# Ephrin type-B receptor 1 (Ephb1) in Mus musculus

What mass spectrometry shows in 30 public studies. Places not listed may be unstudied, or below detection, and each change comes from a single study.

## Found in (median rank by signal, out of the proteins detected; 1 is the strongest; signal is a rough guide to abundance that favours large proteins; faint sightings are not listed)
• cerebral cortex | #2200 of 7200 (3 studies, 1800 to 5500)
• cortical neurons | #2800 of 7700 (2 studies, 760 to 4900)
• cerebellum | #2700 of 5700 (2 studies, 1800 to 3600)
• striatum | #3300 of 7800 (3 studies, 3000 to 3500)
• brain | #3500 of 7600 (9 studies, middle half 3400 to 5300)
• spinal cord | #3300 of 6900 (1 study)
• nucleus accumbens | #3100 of 5400 (1 study)
• dentate gyrus | #3200 of 4700 (1 study)
• thalamus | #4600 of 8800 (1 study)
• glomeruli | #5100 of 9700 (1 study)
• embryo head | #5000 of 7400 (1 study)
• kidney glomerulus | #5900 of 8800 (1 study)
• primary neurons | #6000 of 9200 (1 study)

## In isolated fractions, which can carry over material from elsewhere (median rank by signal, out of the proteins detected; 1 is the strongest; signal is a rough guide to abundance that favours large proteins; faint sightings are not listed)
• hippocampus, synaptosomes | #890 of 5000 (1 study)

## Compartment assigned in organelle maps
• plasma membrane | cortical neurons

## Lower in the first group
• brain of C57BL/6J mice; 4 weeks vs 1 week of age: 1.8-fold (n=9)
• isolated glomeruli of mice; anti-THSD7A IgG vs control IgG, in wild-type mice: 1.5-fold (n=7)
• liver of C57BL/6J mice; 4 weeks vs 1 week of age: 2.5-fold (n=10)
• spleen of C57BL/6J mice; 4 weeks vs 1 week of age: 3-fold (n=10)
• spleen of C57BL/6J mice; 8 weeks vs 4 weeks of age: 2.1-fold (n=10)

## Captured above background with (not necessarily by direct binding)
• streptavidin pull-downs of V5-FZD4-BioID from mouse bEnd.3 brain endothelial cells vs streptavidin pull-downs of GFP-BioID from mouse bEnd.3 brain endothelial cells; FZD4-BioID pull-down vs GFP-BioID pull-down: quantified only in FZD4 bait (n=2)
• biotin-labeled proteins enriched from mouse cerebellum after in vivo photo-proximity labeling with GRID2 nanobody Nb381-DBF and labeling reagent 3 (Hyd-PEG4-dBt); light irradiation (100 mA) vs no light: 2.2-fold (n=2)